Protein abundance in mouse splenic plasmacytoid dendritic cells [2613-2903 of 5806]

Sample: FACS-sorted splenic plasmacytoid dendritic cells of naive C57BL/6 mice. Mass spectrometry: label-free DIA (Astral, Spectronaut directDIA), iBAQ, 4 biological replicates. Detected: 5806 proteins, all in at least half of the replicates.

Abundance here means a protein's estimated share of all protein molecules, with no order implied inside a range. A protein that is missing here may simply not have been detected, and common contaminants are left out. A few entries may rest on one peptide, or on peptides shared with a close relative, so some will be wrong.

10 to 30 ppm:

| Gene name | Protein |
| --- | --- |
| Aatf | Protein AATF |
| Abcb7 | Iron-sulfur clusters transporter ABCB7, mitochondrial |
| Abhd16a | Phosphatidylserine lipase ABHD16A |
| Acot8 | Acyl-coenzyme A thioesterase 8 |
| Actr10 | Actin-related protein 10 |
| Akr1c13 | Aldo-keto reductase family 1 member C13 |
| Aldh7a1 | Alpha-aminoadipic semialdehyde dehydrogenase |
| Alkbh5 | RNA demethylase ALKBH5 |
| Ampd2 | AMP deaminase 2 |
| Ap1s2 | AP-1 complex subunit sigma-2 |
| Araf | Serine/threonine-protein kinase A-Raf |
| Arb2a | Cotranscriptional regulator ARB2A |
| Arfgap3 | ADP-ribosylation factor GTPase-activating protein 3 |
| Atad2b | E9ATPase family, AAA domain containing 2B |
| Atp2b1 | Plasma membrane calcium-transporting ATPase 1 |
| Atp5mk | ATP synthase F(0) complex subunit k, mitochondrial |
| Atp6v0c | V-type proton ATPase 16 kDa proteolipid subunit c |
| B4galnt1 | Beta-1,4 N-acetylgalactosaminyltransferase 1 |
| Bag6 | Large proline-rich protein BAG6 |
| Bcl2l13 | Bcl-2-like protein 13 |
| Bcr | Breakpoint cluster region protein |
| Bpgm | Bisphosphoglycerate mutase |
| Brd3 | Bromodomain-containing protein 3 |
| Bud23 | 18S rRNA (guanine-N(7))-methyltransferase |
| Cavin1 | Caveolae-associated protein 1 |
| Ccdc22 | Coiled-coil domain-containing protein 22 |
| Ccdc93 | Coiled-coil domain-containing protein 93 |
| Ccnd1 | G1/S-specific cyclin-D1 |
| Cd8b | T-cell surface glycoprotein CD8 beta chain |
| Cdc16 | Cell division cycle protein 16 homolog |
| Cdc23 | Cell division cycle protein 23 homolog |
| Cers2 | Ceramide synthase 2 |
| Chd3 | B1DNA helicase |
| Chmp6 | Charged multivesicular body protein 6 |
| Chrac1 | Chromatin accessibility complex protein 1 |
| Clasp2 | CLIP-associating protein 2 |
| Clec2d | C-type lectin domain family 2 member D |
| Cmc1 | COX assembly mitochondrial protein homolog |
| Commd1 | COMM domain-containing protein 1 |
| Commd10 | COMM domain-containing protein 10 |
| Cpne2 | Copine-2 |
| Crot | Peroxisomal carnitine O-octanoyltransferase |
| Cryzl1 | Quinone oxidoreductase-like protein 1 |
| Cryzl2 | Quinone oxidoreductase-like protein 2 |
| Ctdp1 | RNA polymerase II subunit A C-terminal domain phosphatase |
| Ctnna1 | Catenin alpha-1 |
| Ctps1 | CTP synthase 1 |
| Ctr9 | RNA polymerase-associated protein CTR9 homolog |
| Cul4b | Cullin-4B |
| Cuta | Protein CutA |
| Cwc27 | Spliceosome-associated protein CWC27 homolog |
| Cxxc1 | CXXC-type zinc finger protein 1 |
| Dcakd | Dephospho-CoA kinase domain-containing protein |
| Derl2 | Derlin-2 |
| Dffb | DNA fragmentation factor subunit beta |
| Dhx38 | Q80RNA helicase |
| Dnajc10 | DnaJ homolog subfamily C member 10 |
| Dnajc24 | DnaJ homolog subfamily C member 24 |
| Dnase2 | Deoxyribonuclease-2-alpha |
| Dpp9 | Dipeptidyl peptidase 9 |
| Dtnbp1 | Dysbindin |
| Dtx3l | E3 ubiquitin-protein ligase DTX3L |
| Eea1 | Early endosome antigen 1 |
| Eef1akmt1 | EEF1A lysine methyltransferase 1 |
| Ehd2 | EH domain-containing protein 2 |
| Eif2b2 | Translation initiation factor eIF2B subunit beta |
| Eif2b4 | Translation initiation factor eIF2B subunit delta |
| Elp1 | Elongator complex protein 1 |
| Emc3 | ER membrane protein complex subunit 3 |
| Eral1 | GTPase Era, mitochondrial |
| Etv6 | Transcription factor ETV6 |
| Exoc4 | Exocyst complex component 4 |
| Faf1 | FAS-associated factor 1 |
| Faim | Fas apoptotic inhibitory molecule 1 |
| Fam177a1 | Protein FAM177A1 |
| Fam76b | Protein FAM76B |
| Fbxl4 | F-box/LRR-repeat protein 4 |
| Fhod1 | FH1/FH2 domain-containing protein 1 |
| Flot1 | Flotillin-1 |
| Foxk1 | Forkhead box protein K1 |
| Fryl | F8FRY like transcription coactivator |
| Fundc2 | FUN14 domain-containing protein 2 |
| Gadd45gip1 | Large ribosomal subunit protein mL64 |
| Galnt1 | Polypeptide N-acetylgalactosaminyltransferase 1 |
| Galnt2 | Polypeptide N-acetylgalactosaminyltransferase 2 |
| Gatad2a | Transcriptional repressor p66 alpha |
| Gba1 | Lysosomal acid glucosylceramidase |
| Gbf1 | Golgi-specific brefeldin A-resistance guanine nucleotide exchange factor 1 |
| Gclc | Glutamate--cysteine ligase catalytic subunit |
| Gfer | FAD-linked sulfhydryl oxidase ALR |
| Gga1 | ADP-ribosylation factor-binding protein GGA1 |
| Gmeb1 | Glucocorticoid modulatory element-binding protein 1 |
| Gmip | GEM-interacting protein |
| Gng12 | Guanine nucleotide-binding protein G(I)/G(S)/G(O) subunit gamma-12 |
| Golph3 | Golgi phosphoprotein 3 |
| Golph3l | Golgi phosphoprotein 3-like |
| Gosr2 | Golgi SNAP receptor complex member 2 |
| Gpalpp1 | GPALPP motifs-containing protein 1 |
| Gphn | Gephyrin |
| Gsk3b | Glycogen synthase kinase-3 beta |
| Gstt2 | Glutathione S-transferase theta-2 |
| Hars2 | Histidine--tRNA ligase, mitochondrial |
| Hat1 | Histone acetyltransferase type B catalytic subunit |
| Hdac2 | Histone deacetylase 2 |
| Hk3 | Hexokinase-3 |
| Hscb | Iron-sulfur cluster co-chaperone protein HscB |
| Hspa4l | Heat shock 70 kDa protein 4L |
| Hspbp1 | Hsp70-binding protein 1 |
| Htatsf1 | 17S U2 SnRNP complex component HTATSF1 |
| Ifnar2 | Interferon alpha/beta receptor 2 |
| Ikbkb | Inhibitor of nuclear factor kappa-B kinase subunit beta |
| Ikzf3 | Zinc finger protein Aiolos |
| Irgm2 | Immunity-related GTPase family M protein 2 |
| Iscu | Iron-sulfur cluster assembly enzyme ISCU |
| Itgad | Integrin alpha-D |
| Itgam | Integrin alpha-M |
| Itpr3 | Inositol 1,4,5-trisphosphate-gated calcium channel ITPR3 |
| Ivns1abp | Influenza virus NS1A-binding protein homolog |
| Iws1 | Protein IWS1 homolog |
| Klf13 | Krueppel-like factor 13 |
| Klk1 | Kallikrein-1 |
| Kras | GTPase KRas |
| Krr1 | KRR1 small subunit processome component homolog |
| Lgals3bp | Galectin-3-binding protein |
| Limd1 | LIM domain-containing protein 1 |
| Lnpk | Endoplasmic reticulum junction formation protein lunapark |
| Lrrc40 | Leucine-rich repeat-containing protein 40 |
| Lrrc57 | Leucine-rich repeat-containing protein 57 |
| Macf1 | Microtubule-actin cross-linking factor 1, isoforms 1/2/3/4 |
| Macrod1 | ADP-ribose glycohydrolase MACROD1 |
| Man2a1 | Alpha-mannosidase 2 |
| Map2k6 | Dual specificity mitogen-activated protein kinase kinase 6 |
| Mavs | Mitochondrial antiviral-signaling protein |
| Mboat7 | Membrane-bound acylglycerophosphatidylinositol O-acyltransferase MBOAT7 |
| Mccc2 | Methylcrotonoyl-CoA carboxylase beta chain, mitochondrial |
| Mef2a | Myocyte-specific enhancer factor 2A |
| Mepce | 7SK snRNA methylphosphate capping enzyme |
| Mettl3 | N(6)-adenosine-methyltransferase catalytic subunit METTL3 |
| Mien1 | Migration and invasion enhancer 1 |
| Morf4l2 | Mortality factor 4-like protein 2 |
| Mrpl13 | Large ribosomal subunit protein uL13m |
| Mrpl20 | Large ribosomal subunit protein bL20m |
| Mrpl21 | Large ribosomal subunit protein bL21m |
| Mrpl4 | Large ribosomal subunit protein uL4m |
| Mrpl40 | Large ribosomal subunit protein mL40 |
| Mrpl46 | Large ribosomal subunit protein mL46 |
| Mrpl47 | Large ribosomal subunit protein uL29m |
| Mrps22 | Small ribosomal subunit protein mS22 |
| Mrps27 | Small ribosomal subunit protein mS27 |
| Mrps7 | Small ribosomal subunit protein uS7m |
| Mtx2 | Metaxin-2 |
| Mvb12a | Multivesicular body subunit 12A |
| Nadk | NAD kinase |
| Ndufa2 | NADH dehydrogenase [ubiquinone] 1 alpha subcomplex subunit 2 |
| Ndufb6 | NADH dehydrogenase [ubiquinone] 1 beta subcomplex subunit 6 |
| Ndufv3 | NADH dehydrogenase [ubiquinone] flavoprotein 3, mitochondrial |
| Nelfcd | Negative elongation factor D |
| Nfyb | Nuclear transcription factor Y subunit beta |
| Ngdn | Neuroguidin |
| Nip7 | 60S ribosome subunit biogenesis protein NIP7 homolog |
| Nop9 | Nucleolar protein 9 |
| Nr3c1 | Glucocorticoid receptor |
| Ntan1 | Protein N-terminal asparagine amidohydrolase |
| Nudcd1 | NudC domain-containing protein 1 |
| Nup85 | Nuclear pore complex protein Nup85 |
| Nvl | Nuclear valosin-containing protein-like |
| Oas1a | 2'-5'-oligoadenylate synthase 1A |
| Odr4 | Protein odr-4 homolog |
| Otulin | Ubiquitin thioesterase otulin |
| Pacs1 | Phosphofurin acidic cluster sorting protein 1 |
| Pak1ip1 | p21-activated protein kinase-interacting protein 1 |
| Parp9 | Protein mono-ADP-ribosyltransferase PARP9 |
| Pde12 | 2',5'-phosphodiesterase 12 |
| Pex11b | Peroxisomal membrane protein 11B |
| Pggt1b | Geranylgeranyl transferase type-1 subunit beta |
| Phf6 | PHD finger protein 6 |
| Pip4p1 | Type 1 phosphatidylinositol 4,5-bisphosphate 4-phosphatase |
| Pithd1 | PITH domain-containing protein 1 |
| Pkp1 | Plakophilin-1 |
| Pla2g15 | Lysosomal phospholipase A and acyltransferase |
| Plcb2 | 1-phosphatidylinositol 4,5-bisphosphate phosphodiesterase beta-2 |
| Plekhf2 | Pleckstrin homology domain-containing family F member 2 |
| Pltp | Phospholipid transfer protein |
| Pnpt1 | Polyribonucleotide nucleotidyltransferase 1, mitochondrial |
| Polr1f | DNA-directed RNA polymerase I subunit RPA43 |
| Ppcs | Phosphopantothenate--cysteine ligase |
| Ppil2 | RING-type E3 ubiquitin-protein ligase PPIL2 |
| Ppp1r21 | Protein phosphatase 1 regulatory subunit 21 |
| Prex1 | Phosphatidylinositol 3,4,5-trisphosphate-dependent Rac exchanger 1 protein |
| Prkab1 | 5'-AMP-activated protein kinase subunit beta-1 |
| Prkar2a | cAMP-dependent protein kinase type II-alpha regulatory subunit |
| Prxl2b | Prostamide/prostaglandin F synthase |
| Psmd10 | 26S proteasome non-ATPase regulatory subunit 10 |
| Psmg1 | Proteasome assembly chaperone 1 |
| Ptgs1 | Prostaglandin G/H synthase 1 |
| Ptprj | Receptor-type tyrosine-protein phosphatase eta |
| Pwp1 | Periodic tryptophan protein 1 homolog |
| Pygl | Glycogen phosphorylase, liver form |
| Q80WR5 | UPF0688 protein C1orf174 homolog |
| Rab3gap1 | Rab3 GTPase-activating protein catalytic subunit |
| Rbbp6 | E3 ubiquitin-protein ligase RBBP6 |
| Rbm7 | RNA-binding protein 7 |
| Rcn3 | Reticulocalbin-3 |
| Rexo4 | RNA exonuclease 4 |
| Rfk | Riboflavin kinase |
| Rhot2 | Mitochondrial Rho GTPase 2 |
| Rida | 2-iminobutanoate/2-iminopropanoate deaminase |
| Rigi | Antiviral innate immune response receptor RIG-I |
| Ring1 | E3 ubiquitin-protein ligase RING1 |
| Ripk3 | Receptor-interacting serine/threonine-protein kinase 3 |
| Rnf40 | E3 ubiquitin-protein ligase BRE1B |
| Rnf7 | RING-box protein 2 |
| Rsrc1 | Serine/Arginine-related protein 53 |
| S100a14 | Protein S100-A14 |
| Sco1 | Protein SCO1 homolog, mitochondrial |
| Scrn1 | Secernin-1 |
| Sdr39u1 | Epimerase family protein SDR39U1 |
| Selenow | Selenoprotein W |
| Sephs2 | Selenide, water dikinase 2 |
| Serinc3 | Serine incorporator 3 |
| Setd3 | Actin-histidine N-methyltransferase |
| Sigmar1 | Sigma non-opioid intracellular receptor 1 |
| Sike1 | Suppressor of IKBKE 1 |
| Sirt2 | NAD-dependent protein deacetylase sirtuin-2 |
| Slc25a35 | Solute carrier family 25 member 35 |
| Slc2a3 | Solute carrier family 2, facilitated glucose transporter member 3 |
| Slc33a1 | Acetyl-coenzyme A transporter 1 |
| Slc4a1ap | E9Solute carrier family 4 (anion exchanger), member 1, adaptor protein |
| Snx4 | Sorting nexin-4 |
| Soat1 | Sterol O-acyltransferase 1 |
| Sp140 | Q6Sp140 nuclear body protein |
| Spi1 | Transcription factor PU.1 |
| Sptlc1 | Serine palmitoyltransferase 1 |
| Srpk2 | SRSF protein kinase 2 |
| Strip1 | Striatin-interacting protein 1 |
| Strn3 | Striatin-3 |
| Stx12 | Syntaxin-12 |
| Stx6 | Syntaxin-6 |
| Stxbp3 | Syntaxin-binding protein 3 |
| Sugp1 | SURP and G-patch domain-containing protein 1 |
| Supv3l1 | ATP-dependent RNA helicase SUPV3L1, mitochondrial |
| Tbc1d13 | TBC1 domain family member 13 |
| Tbcd | Tubulin-specific chaperone D |
| Tfip11 | Tuftelin-interacting protein 11 |
| Tgoln1 | Trans-Golgi network integral membrane protein 1 |
| Thbs1 | Thrombospondin-1 |
| Thoc5 | THO complex subunit 5 homolog |
| Thtpa | Thiamine-triphosphatase |
| Tifab | TRAF-interacting protein with FHA domain-containing protein B |
| Timm17b | Mitochondrial import inner membrane translocase subunit Tim17-B |
| Tk2 | Thymidine kinase 2, mitochondrial |
| Tlr7 | Toll-like receptor 7 |
| Tmppe | D3Transmembrane protein with metallophosphoesterase domain |
| Toe1 | Target of EGR1 protein 1 |
| Tor1b | Torsin-1B |
| Tor3a | Torsin-3A |
| Tox4 | TOX high mobility group box family member 4 |
| Trabd | TraB domain-containing protein |
| Trappc1 | Trafficking protein particle complex subunit 1 |
| Trappc12 | Trafficking protein particle complex subunit 12 |
| Trmt6 | tRNA (adenine(58)-N(1))-methyltransferase non-catalytic subunit TRM6 |
| Tsr1 | Pre-rRNA-processing protein TSR1 homolog |
| Txndc9 | Thioredoxin domain-containing protein 9 |
| Ube2r2 | Ubiquitin-conjugating enzyme E2 R2 |
| Ubl7 | Ubiquitin-like protein 7 |
| Ubp1 | Upstream-binding protein 1 |
| Uckl1 | Uridine-cytidine kinase-like 1 |
| Ugt1a7 | UDP-glucuronosyltransferase 1A7 |
| Utp15 | U3 small nucleolar RNA-associated protein 15 homolog |
| Utp23 | rRNA-processing protein UTP23 homolog |
| Uvrag | UV radiation resistance-associated protein |
| Vma22 | Vacuolar ATPase assembly protein VMA22 |
| Vps11 | Vacuolar protein sorting-associated protein 11 homolog |
| Vps18 | Vacuolar protein sorting-associated protein 18 homolog |
| Vps28 | Vacuolar protein sorting-associated protein 28 homolog |
| Vps41 | Vacuolar protein sorting-associated protein 41 homolog |
| Washc4 | WASH complex subunit 4 |
| Washc5 | WASH complex subunit 5 |
| Wdr12 | Ribosome biogenesis protein WDR12 |
| Wdr18 | WD repeat-containing protein 18 |
| Wdr26 | WD repeat-containing protein 26 |
| Wfs1 | Wolframin |
| Whr1 | Winged helix repair factor 1 |
| Wtap | Pre-mRNA-splicing regulator WTAP |
| Yme1l1 | ATP-dependent zinc metalloprotease YME1L1 |
| Ythdc1 | YTH domain-containing protein 1 |
| Zc3h14 | Zinc finger CCCH domain-containing protein 14 |
| Zc3hav1 | Zinc finger CCCH-type antiviral protein 1 |
| Zcchc8 | Zinc finger CCHC domain-containing protein 8 |
| Znf638 | Zinc finger protein 638 |
| Znrd2 | Protein ZNRD2 |